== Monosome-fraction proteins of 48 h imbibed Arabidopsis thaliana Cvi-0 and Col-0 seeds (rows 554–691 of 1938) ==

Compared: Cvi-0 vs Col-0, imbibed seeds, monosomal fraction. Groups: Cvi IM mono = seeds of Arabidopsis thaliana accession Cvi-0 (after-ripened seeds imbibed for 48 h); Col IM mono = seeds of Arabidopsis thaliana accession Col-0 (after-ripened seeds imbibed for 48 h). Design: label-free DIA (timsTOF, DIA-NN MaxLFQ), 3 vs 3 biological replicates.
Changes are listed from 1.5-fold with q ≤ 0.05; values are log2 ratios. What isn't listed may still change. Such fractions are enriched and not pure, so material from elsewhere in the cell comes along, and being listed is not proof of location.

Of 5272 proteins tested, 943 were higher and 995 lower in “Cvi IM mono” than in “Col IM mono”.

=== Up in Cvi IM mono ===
{"gene": "OM64", "protein name": "Outer envelope protein 64, mitochondrial", "log2 fold change": "+2.0", "consistent replicates": "3/3", "q": 0.02}
{"gene": "PDF1.1", "protein name": "Defensin-like protein 13", "log2 fold change": "+2.0", "consistent replicates": "3/3", "q": 0.004}
{"gene": "At1g16210", "protein name": "Coiled-coil protein", "log2 fold change": "+2.0", "consistent replicates": "3/3", "q": 0.003}
{"gene": "At4g22360", "protein name": "SWIB complex BAF60b domain-containing protein", "log2 fold change": "+2.0", "consistent replicates": "3/3", "q": 0.02}
{"gene": "CRC", "protein name": "12S seed storage protein CRC", "log2 fold change": "+2.0", "consistent replicates": "3/3", "q": 0.003}
{"gene": "NSP2", "protein name": "Thiohydroximate-O-sulfate sulfur/sulfate-lyase (nitrile-forming) NSP2", "log2 fold change": "+2.0", "consistent replicates": "3/3", "q": 0.002}
{"gene": "SYP51", "protein name": "Syntaxin-51", "log2 fold change": "+2.0", "consistent replicates": "3/3", "q": 0.004}
{"gene": "DJ1D", "protein name": "Protein DJ-1 homolog D", "log2 fold change": "+2.0", "consistent replicates": "3/3", "q": 0.004}
{"gene": "MQD22.16", "protein name": "MraZ", "log2 fold change": "+2.0", "consistent replicates": "3/3", "q": 0.03}
{"gene": "ETFA", "protein name": "Electron transfer flavoprotein subunit alpha, mitochondrial", "log2 fold change": "+2.0", "consistent replicates": "3/3", "q": 0.003}
{"gene": "TOM2A", "protein name": "Tobamovirus multiplication protein 2A", "log2 fold change": "+2.0", "consistent replicates": "3/3", "q": 0.003}
{"gene": "At3g18570", "protein name": "Oleosin family protein", "log2 fold change": "+2.0", "consistent replicates": "3/3", "q": 0.03}
{"gene": "At2g24580", "protein name": "Probable sarcosine oxidase", "log2 fold change": "+2.0", "consistent replicates": "3/3", "q": 0.003}
{"gene": "CAD1", "protein name": "Probable cinnamyl alcohol dehydrogenase 1", "log2 fold change": "+2.0", "consistent replicates": "3/3", "q": 0.007}
{"gene": "At1g65090", "protein name": "Nucleolin", "log2 fold change": "+2.0", "consistent replicates": "3/3", "q": 0.007}
{"gene": "BAGP1", "protein name": "BAG-associated GRAM protein 1", "log2 fold change": "+2.0", "consistent replicates": "3/3", "q": 0.02}
{"gene": "At4g34480", "protein name": "Glucan endo-1,3-beta-glucosidase 7", "log2 fold change": "+1.9", "consistent replicates": "3/3", "q": 0.02}
{"gene": "HSP90-1", "protein name": "Heat shock protein 90-1", "log2 fold change": "+1.9", "consistent replicates": "3/3", "q": 0.002}
{"gene": "CAT1", "protein name": "Catalase-1", "log2 fold change": "+1.9", "consistent replicates": "3/3", "q": 0.003}
{"gene": "ATEH1", "protein name": "soluble epoxide hydrolase", "log2 fold change": "+1.9", "consistent replicates": "3/3", "q": 0.001}
{"gene": "BGLU11", "protein name": "Beta-glucosidase 11", "log2 fold change": "+1.9", "consistent replicates": "3/3", "q": 0.006}
{"gene": "ADH2", "protein name": "Alcohol dehydrogenase class-3", "log2 fold change": "+1.9", "consistent replicates": "3/3", "q": 0.002}
{"gene": "ECR", "protein name": "Very-long-chain enoyl-CoA reductase", "log2 fold change": "+1.9", "consistent replicates": "3/3", "q": 0.002}
{"gene": "At3g26770", "protein name": "Alcohol dehydrogenase-like protein", "log2 fold change": "+1.9", "consistent replicates": "3/3", "q": 0.003}
{"gene": "PXG2", "protein name": "Peroxygenase 2", "log2 fold change": "+1.9", "consistent replicates": "3/3", "q": 0.003}
{"gene": "ENODL13", "protein name": "Early nodulin-like protein 13", "log2 fold change": "+1.9", "consistent replicates": "3/3", "q": 0.002}
{"gene": "PDIL1-6", "protein name": "Protein disulfide isomerase-like 1-6", "log2 fold change": "+1.9", "consistent replicates": "3/3", "q": 0.007}
{"gene": "At1g11930", "protein name": "Pyridoxal phosphate homeostasis protein", "log2 fold change": "+1.9", "consistent replicates": "3/3", "q": 0.003}
{"gene": "CYP71A26", "protein name": "Cytochrome P450 71A26", "log2 fold change": "+1.9", "consistent replicates": "3/3", "q": 0.01}
{"gene": "CYP72A13", "protein name": "Cytochrome P450 72A13", "log2 fold change": "+1.9", "consistent replicates": "3/3", "q": 0.01}
{"gene": "MRF1", "protein name": "MA3 DOMAIN-CONTAINING TRANSLATION REGULATORY FACTOR 1", "log2 fold change": "+1.9", "consistent replicates": "3/3", "q": 0.01}
{"gene": "HMGB1", "protein name": "High mobility group B protein 1", "log2 fold change": "+1.9", "consistent replicates": "3/3", "q": 0.008}
{"gene": "LTPG31", "protein name": "Non-specific lipid transfer protein GPI-anchored 31", "log2 fold change": "+1.9", "consistent replicates": "3/3", "q": 0.003}
{"gene": "At5g01300", "protein name": "PEBP (Phosphatidylethanolamine-binding protein) family protein", "log2 fold change": "+1.9", "consistent replicates": "3/3", "q": 0.003}
{"gene": "At5g01750", "protein name": "Protein LURP-one-related 15", "log2 fold change": "+1.9", "consistent replicates": "3/3", "q": 0.001}
{"gene": "At2g34700", "protein name": "Pollen Ole e 1 allergen and extensin family protein", "log2 fold change": "+1.9", "consistent replicates": "3/3", "q": 0.003}
{"gene": "NFD4", "protein name": "Protein NUCLEAR FUSION DEFECTIVE 4", "log2 fold change": "+1.9", "consistent replicates": "3/3", "q": 0.02}
{"gene": "At4g29490", "protein name": "Xaa-Pro dipeptidase", "log2 fold change": "+1.9", "consistent replicates": "3/3", "q": 0.004}
{"gene": "ENODL15", "protein name": "Early nodulin-like protein 15", "log2 fold change": "+1.9", "consistent replicates": "3/3", "q": 0.003}
{"gene": "HAL3A", "protein name": "Phosphopantothenoylcysteine decarboxylase", "log2 fold change": "+1.9", "consistent replicates": "3/3", "q": 0.006}
{"gene": "At1g50380", "protein name": "Prolyl endopeptidase", "log2 fold change": "+1.9", "consistent replicates": "3/3", "q": 0.002}
{"gene": "At5g19860", "protein name": "At5g19860", "log2 fold change": "+1.9", "consistent replicates": "3/3", "q": 0.008}
{"gene": "PLAT2", "protein name": "PLAT domain-containing protein 2", "log2 fold change": "+1.9", "consistent replicates": "3/3", "q": 0.002}
{"gene": "OL2", "protein name": "Oleosin 20.3 kDa", "log2 fold change": "+1.9", "consistent replicates": "3/3", "q": 0.004}
{"gene": "NPSN13", "protein name": "Novel plant SNARE 13", "log2 fold change": "+1.9", "consistent replicates": "3/3", "q": 0.005}
{"gene": "ALDH2C4", "protein name": "Aldehyde dehydrogenase family 2 member C4", "log2 fold change": "+1.9", "consistent replicates": "3/3", "q": 0.003}
{"gene": "MPK3", "protein name": "Mitogen-activated protein kinase 3", "log2 fold change": "+1.9", "consistent replicates": "3/3", "q": 0.007}
{"gene": "At1g11360", "protein name": "AT1G11360 protein", "log2 fold change": "+1.9", "consistent replicates": "3/3", "q": 0.003}
{"gene": "At1g10590", "protein name": "Nucleic acid-binding, OB-fold-like protein", "log2 fold change": "+1.9", "consistent replicates": "3/3", "q": 0.005}
{"gene": "CYP19-4/CYP20-1", "protein name": "Peptidyl-prolyl cis-trans isomerase CYP19-4", "log2 fold change": "+1.9", "consistent replicates": "3/3", "q": 0.006}
{"gene": "AOP3", "protein name": "2-oxoglutarate-dependent dioxygenase AOP3", "log2 fold change": "+1.9", "consistent replicates": "3/3", "q": 0.006}
{"gene": "GAPA2", "protein name": "Glyceraldehyde-3-phosphate dehydrogenase GAPA2, chloroplastic", "log2 fold change": "+1.9", "consistent replicates": "3/3", "q": 0.004}
{"gene": "RUBY", "protein name": "Aldehyde oxidase GLOX", "log2 fold change": "+1.9", "consistent replicates": "3/3", "q": 0.009}
{"gene": "FAHD1", "protein name": "Oxaloacetate tautomerase FAHD1, mitochondrial", "log2 fold change": "+1.9", "consistent replicates": "3/3", "q": 0.004}
{"gene": "CBSDUF3", "protein name": "DUF21 domain-containing protein At2g14520", "log2 fold change": "+1.9", "consistent replicates": "3/3", "q": 0.01}
{"gene": "PPC2", "protein name": "Phosphoenolpyruvate carboxylase 2", "log2 fold change": "+1.9", "consistent replicates": "3/3", "q": 0.004}
{"gene": "At1g12064", "protein name": "Transmembrane protein", "log2 fold change": "+1.9", "consistent replicates": "3/3", "q": 0.02}
{"gene": "ALDH12A1", "protein name": "Delta-1-pyrroline-5-carboxylate dehydrogenase 12A1, mitochondrial", "log2 fold change": "+1.9", "consistent replicates": "3/3", "q": 0.005}
{"gene": "F18E5.200", "protein name": "AT4g21580/F18E5_200", "log2 fold change": "+1.9", "consistent replicates": "3/3", "q": 0.002}
{"gene": "PME64", "protein name": "Probable pectinesterase/pectinesterase inhibitor 64", "log2 fold change": "+1.9", "consistent replicates": "2/2", "q": 0.03}
{"gene": "MBD10", "protein name": "Methyl-CpG-binding domain-containing protein 10", "log2 fold change": "+1.8", "consistent replicates": "3/3", "q": 0.002}
{"gene": "PMP22", "protein name": "Peroxisomal membrane protein PMP22", "log2 fold change": "+1.8", "consistent replicates": "3/3", "q": 0.002}
{"gene": "GSTF3", "protein name": "Glutathione S-transferase F3", "log2 fold change": "+1.8", "consistent replicates": "3/3", "q": 0.003}
{"gene": "DJ1A", "protein name": "Protein DJ-1 homolog A", "log2 fold change": "+1.8", "consistent replicates": "3/3", "q": 0.004}
{"gene": "HSP17.4B", "protein name": "17.4 kDa class III heat shock protein", "log2 fold change": "+1.8", "consistent replicates": "3/3", "q": 0.008}
{"gene": "F4F15.340", "protein name": "AT3g52230/F4F15_340", "log2 fold change": "+1.8", "consistent replicates": "3/3", "q": 0.006}
{"gene": "At1g21900", "protein name": "Transmembrane emp24 domain-containing protein p24delta5", "log2 fold change": "+1.8", "consistent replicates": "3/3", "q": 0.004}
{"gene": "RFS4", "protein name": "Probable galactinol--sucrose galactosyltransferase 4", "log2 fold change": "+1.8", "consistent replicates": "3/3", "q": 0.005}
{"gene": "PDIL1-4", "protein name": "Protein disulfide isomerase-like 1-4", "log2 fold change": "+1.8", "consistent replicates": "3/3", "q": 0.005}

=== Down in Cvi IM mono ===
{"gene": "RH50", "protein": "DEAD-box ATP-dependent RNA helicase 50", "log2 fold change": -2.5, "consistent replicates": "2/2", "q": 0.02}
{"gene": "NSP4/NSP1", "protein": "Thiohydroximate-O-sulfate sulfur/sulfate-lyase (nitrile-forming) NSP4", "log2 fold change": -2.5, "consistent replicates": "3/3", "q": 0.02}
{"gene": "At5g42765", "protein": "Plasma membrane fusion protein", "log2 fold change": -2.5, "consistent replicates": "3/3", "q": 0.004}
{"gene": "PCP2", "protein": "F6A14.6 protein", "log2 fold change": -2.5, "consistent replicates": "3/3", "q": 0.007}
{"gene": "GWD1", "protein": "Alpha-glucan water dikinase 1, chloroplastic", "log2 fold change": -2.5, "consistent replicates": "3/3", "q": 0.001}
{"gene": "ASN3", "protein": "Asparagine synthetase [glutamine-hydrolyzing] 3", "log2 fold change": -2.5, "consistent replicates": "2/2", "q": 0.002}
{"gene": "IMP4", "protein": "Putative U3 small nucleolar ribonucleoprotein", "log2 fold change": -2.5, "consistent replicates": "3/3", "q": 0.006}
{"gene": "RPL10AC", "protein": "Large ribosomal subunit protein uL1x", "log2 fold change": -2.5, "consistent replicates": "3/3", "q": 0.03}
{"gene": "IQD31", "protein": "Protein IQ-DOMAIN 31", "log2 fold change": -2.5, "consistent replicates": "3/3", "q": 0.003}
{"gene": "GLO1/GLO2", "protein": "Glycolate oxidase 1", "log2 fold change": -2.5, "consistent replicates": "3/3", "q": 0.0009}
{"gene": "RPL17", "protein": "Large ribosomal subunit protein bL17c", "log2 fold change": -2.5, "consistent replicates": "3/3", "q": 0.003}
{"gene": "RPL18AB", "protein": "Large ribosomal subunit protein eL20y", "log2 fold change": -2.5, "consistent replicates": "3/3", "q": 0.02}
{"gene": "COB", "protein": "Protein COBRA", "log2 fold change": -2.5, "consistent replicates": "3/3", "q": 0.002}
{"gene": "MEE40", "protein": "Pentatricopeptide repeat-containing protein At3g53700, chloroplastic", "log2 fold change": -2.5, "consistent replicates": "2/2", "q": 0.007}
{"gene": "CML43", "protein": "Probable calcium-binding protein CML43", "log2 fold change": -2.5, "consistent replicates": "3/3", "q": 0.02}
{"gene": "RPL15", "protein": "Large ribosomal subunit protein uL15c", "log2 fold change": -2.5, "consistent replicates": "3/3", "q": 0.009}
{"gene": "DIM1A", "protein": "Ribosomal RNA small subunit methyltransferase", "log2 fold change": -2.5, "consistent replicates": "3/3", "q": 0.0008}
{"gene": "RPL21M", "protein": "Large ribosomal subunit protein bL21m", "log2 fold change": -2.5, "consistent replicates": "3/3", "q": 0.02}
{"gene": "At1g23280", "protein": "Protein MAK16 homolog", "log2 fold change": -2.5, "consistent replicates": "3/3", "q": 0.003}
{"gene": "RPL7AA/RPL7AB", "protein": "Large ribosomal subunit protein eL8z", "log2 fold change": -2.5, "consistent replicates": "3/3", "q": 0.03}
{"gene": "At4g38790", "protein": "ER lumen protein retaining receptor family protein", "log2 fold change": -2.5, "consistent replicates": "3/3", "q": 0.02}
{"gene": "RPL3A", "protein": "Large ribosomal subunit protein uL3c", "log2 fold change": -2.5, "consistent replicates": "3/3", "q": 0.01}
{"gene": "PFP-BETA1", "protein": "Pyrophosphate--fructose 6-phosphate 1-phosphotransferase subunit beta 1", "log2 fold change": -2.5, "consistent replicates": "3/3", "q": 0.002}
{"gene": "At2g24280", "protein": "Alpha/beta-Hydrolases superfamily protein", "log2 fold change": -2.5, "consistent replicates": "3/3", "q": 0.0009}
{"gene": "At5g65350", "protein": "Histone H3-like 5", "log2 fold change": -2.5, "consistent replicates": "3/3", "q": 0.008}
{"gene": "At2g34357", "protein": "ARM repeat superfamily protein", "log2 fold change": -2.5, "consistent replicates": "3/3", "q": 0.004}
{"gene": "CBSCBSPB5/CBSCBSPB4", "protein": "CBS domain-containing protein CBSCBSPB5", "log2 fold change": -2.5, "consistent replicates": "2/2", "q": 0.02}
{"gene": "CITRX", "protein": "Thioredoxin-like protein CITRX, chloroplastic", "log2 fold change": -2.5, "consistent replicates": "3/3", "q": 0.001}
{"gene": "P4H2", "protein": "Prolyl 4-hydroxylase 2", "log2 fold change": -2.5, "consistent replicates": "3/3", "q": 0.001}
{"gene": "RPL12A/RPL12C/RPL12B", "protein": "Large ribosomal subunit protein uL11z", "log2 fold change": -2.5, "consistent replicates": "3/3", "q": 0.03}
{"gene": "DCAF1", "protein": "DDB1- and CUL4-associated factor homolog 1", "log2 fold change": -2.5, "consistent replicates": "3/3", "q": 0.0007}
{"gene": "RPL19C/RPL19A", "protein": "Large ribosomal subunit protein eL19y", "log2 fold change": -2.4, "consistent replicates": "3/3", "q": 0.02}
{"gene": "At5g02560", "protein": "Probable histone H2A.4", "log2 fold change": -2.4, "consistent replicates": "3/3", "q": 0.004}
{"gene": "NRPA1", "protein": "DNA-directed RNA polymerase I subunit 1", "log2 fold change": -2.4, "consistent replicates": "3/3", "q": 0.003}
{"gene": "At2g39670", "protein": "Radical SAM superfamily protein", "log2 fold change": -2.4, "consistent replicates": "3/3", "q": 0.005}
{"gene": "At3g07300", "protein": "Translation initiation factor eIF2B subunit beta", "log2 fold change": -2.4, "consistent replicates": "3/3", "q": 0.0009}
{"gene": "SAM2/SAM1/METK4/…", "protein": "S-adenosylmethionine synthase 2", "log2 fold change": -2.4, "consistent replicates": "3/3", "q": 0.003}
{"gene": "DL3935W", "protein": "Uveal autoantigen with coiled-coil/ankyrin", "log2 fold change": -2.4, "consistent replicates": "3/3", "q": 0.006}
{"gene": "RPS7B", "protein": "Small ribosomal subunit protein eS7y", "log2 fold change": -2.4, "consistent replicates": "3/3", "q": 0.0008}
{"gene": "RPS4D", "protein": "Small ribosomal subunit protein eS4x", "log2 fold change": -2.4, "consistent replicates": "3/3", "q": 0.002}
{"gene": "At3g59020", "protein": "Importin beta-like SAD2 homolog", "log2 fold change": -2.4, "consistent replicates": "3/3", "q": 0.003}
{"gene": "RPN1B", "protein": "26S proteasome non-ATPase regulatory subunit 2 homolog B", "log2 fold change": -2.4, "consistent replicates": "3/3", "q": 0.002}
{"gene": "ALKBH10B", "protein": "RNA demethylase ALKBH10B", "log2 fold change": -2.4, "consistent replicates": "3/3", "q": 0.03}
{"gene": "TIF4A-3", "protein": "Eukaryotic initiation factor 4A-3", "log2 fold change": -2.4, "consistent replicates": "2/2", "q": 0.005}
{"gene": "PME1", "protein": "Pectinesterase 1", "log2 fold change": -2.4, "consistent replicates": "3/3", "q": 0.0009}
{"gene": "At1g02150", "protein": "Pentatricopeptide repeat-containing protein At1g02150", "log2 fold change": -2.4, "consistent replicates": "3/3", "q": 0.004}
{"gene": "At5g05210", "protein": "AT5g05210/K2A11_8", "log2 fold change": -2.4, "consistent replicates": "2/2", "q": 0.002}
{"gene": "RPL9", "protein": "Large ribosomal subunit protein bL9c", "log2 fold change": -2.4, "consistent replicates": "3/3", "q": 0.006}
{"gene": "TUBA1", "protein": "Tubulin alpha-1 chain", "log2 fold change": -2.4, "consistent replicates": "3/3", "q": 0.03}
{"gene": "METK4", "protein": "S-adenosylmethionine synthase 4", "log2 fold change": -2.4, "consistent replicates": "3/3", "q": 0.01}
{"gene": "RH18", "protein": "DEAD-box ATP-dependent RNA helicase 18", "log2 fold change": -2.4, "consistent replicates": "3/3", "q": 0.001}
{"gene": "CURT1A", "protein": "Protein CURVATURE THYLAKOID 1A, chloroplastic", "log2 fold change": -2.4, "consistent replicates": "3/3", "q": 0.01}
{"gene": "At1g27435", "protein": "Uncharacterized protein At1g27435/F17L21.30", "log2 fold change": -2.4, "consistent replicates": "2/2", "q": 0.009}
{"gene": "ABCI20", "protein": "ABC transporter I family member 20", "log2 fold change": -2.4, "consistent replicates": "3/3", "q": 0.02}
{"gene": "CBF5", "protein": "H/ACA ribonucleoprotein complex subunit 4", "log2 fold change": -2.4, "consistent replicates": "3/3", "q": 0.02}
{"gene": "PEX6", "protein": "Peroxisomal ATPase PEX6", "log2 fold change": -2.4, "consistent replicates": "3/3", "q": 0.002}
{"gene": "UGT75D1", "protein": "UDP-glycosyltransferase 75D1", "log2 fold change": -2.4, "consistent replicates": "3/3", "q": 0.01}
{"gene": "CPN60B2", "protein": "Chaperonin 60 subunit beta 2, chloroplastic", "log2 fold change": -2.4, "consistent replicates": "3/3", "q": 0.002}
{"gene": "At1g63810", "protein": "Nucleolar protein", "log2 fold change": -2.4, "consistent replicates": "3/3", "q": 0.0009}
{"gene": "PDCD5", "protein": "Double-stranded DNA-binding family protein", "log2 fold change": -2.4, "consistent replicates": "3/3", "q": 0.009}
{"gene": "PDE327", "protein": "FAD/NAD(P)-binding oxidoreductase family protein", "log2 fold change": -2.4, "consistent replicates": "3/3", "q": 0.003}
{"gene": "RPL24", "protein": "Large ribosomal subunit protein uL24c", "log2 fold change": -2.4, "consistent replicates": "3/3", "q": 0.01}
{"gene": "RH47", "protein": "DEAD-box ATP-dependent RNA helicase 47, mitochondrial", "log2 fold change": -2.4, "consistent replicates": "2/2", "q": 0.02}
{"gene": "At5g14170", "protein": "SWI/SNF complex component SNF12 homolog", "log2 fold change": -2.4, "consistent replicates": "3/3", "q": 0.004}
{"gene": "AHASS1", "protein": "Acetolactate synthase small subunit 1, chloroplastic", "log2 fold change": -2.4, "consistent replicates": "3/3", "q": 0.0009}
{"gene": "LSG1-2", "protein": "GTPase LSG1-2", "log2 fold change": -2.4, "consistent replicates": "3/3", "q": 0.002}
{"gene": "GFAT1", "protein": "Glutamine--fructose-6-phosphate aminotransferase [isomerizing] 1", "log2 fold change": -2.4, "consistent replicates": "3/3", "q": 0.002}
{"gene": "RPL10A", "protein": "Large ribosomal subunit protein uL16z", "log2 fold change": -2.4, "consistent replicates": "3/3", "q": 0.03}
{"gene": "At5g15980", "protein": "Small ribosomal subunit protein mS81 (rPPR8)", "log2 fold change": -2.4, "consistent replicates": "3/3", "q": 0.0009}